Serum sphingolipids and phosphatidylcholines in C57BL/6 mice after 9 months of high-fat diet

Male C57BL/6 mice were fed a lard- and soybean-oil-based high-fat diet, providing 43% of energy from fat, for 9 months. They were compared with mice on a standard chow whose fat came largely from fish meal and vegetable oils. Both groups drank plain water. Serum phosphatidylcholines, sphingomyelins and ceramides were measured by targeted HILIC LC-MS/MS.

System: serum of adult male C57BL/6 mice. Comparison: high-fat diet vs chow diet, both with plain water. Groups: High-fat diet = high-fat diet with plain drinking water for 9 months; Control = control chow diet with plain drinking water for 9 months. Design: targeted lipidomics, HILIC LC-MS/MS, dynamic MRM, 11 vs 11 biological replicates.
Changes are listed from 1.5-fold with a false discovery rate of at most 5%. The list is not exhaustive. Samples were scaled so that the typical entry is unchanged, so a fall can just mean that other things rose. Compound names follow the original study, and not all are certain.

Of 91 compounds tested, 29 were higher and 10 lower in “High-fat diet” than in “Control”.

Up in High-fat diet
compound	factor	replicates_agreeing
Cer 18:1;O2/18:0	6.1x	11/11
Cer 18:1;O2/20:0	4.6x	11/11
Cer 18:1;O2/16:0	3x	11/11
SM 18:1;O2/22:4	3x	11/11
Cer 18:0;O2/18:0	2.8x	11/11
Cer 18:0;O2/20:0	2.7x	11/11
Cer 18:2;O2/20:0	2.4x	11/11
Cer 18:1;O2/20:1	2.4x	11/11
Cer 18:1;O2/20:2	2.4x	11/11
SM 18:1;O2/22:5	2.3x	11/11
Cer 18:1;O2/22:6	2.3x	11/11
SM 18:1;O2/16:2	2.2x	11/11
Cer 18:1;O2/18:1	2.2x	11/11
Cer 18:0;O2/16:0	2.2x	11/11
Cer 18:1;O2/22:3	2x	11/11
Cer 18:1;O2/26:0	1.9x	11/11
Cer 18:1;O2/22:0	1.8x	11/11
Cer 18:0;O2/22:0	1.8x	11/11
PC 40:8	1.7x	11/11
Cer 18:1;O2/22:5	1.7x	11/11
Cer 18:1;O2/24:1	1.7x	11/11
Cer 18:1;O2/22:1	1.7x	11/11
Cer 18:1;O2/16:1	1.6x	11/11
SM 18:1;O2/20:2	1.6x	11/11
Cer 18:0;O2/24:1	1.6x	11/11
SM 18:0;O2/18:0	1.6x	11/11
SM 18:1;O2/18:0	1.6x	11/11
SM 18:1;O2/20:0	1.6x	11/11
SM 18:0;O2/20:0	1.6x	11/11

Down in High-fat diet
molecule	factor	replicates_agreeing
PC 36:5	3.7x	11/11
PC 40:2	3.6x	11/11
PC 36:6	3.1x	11/11
PC 40:3	2.9x	11/11
PC 38:6	2.6x	11/11
PC 38:1	2.4x	11/11
PC 40:1	2.2x	11/11
PC 38:7	2.2x	11/11
PC 38:2	2x	11/11
PC 34:3	1.9x	11/11

Ceramides are the most consistently raised class, led by those with 18- and 20-carbon acyl chains, and many sphingomyelins rise with them. The phosphatidylcholines that fall include highly unsaturated species such as PC 36:5, PC 36:6 and PC 38:6. Their fall is consistent with the switch away from fish-derived fat in the chow.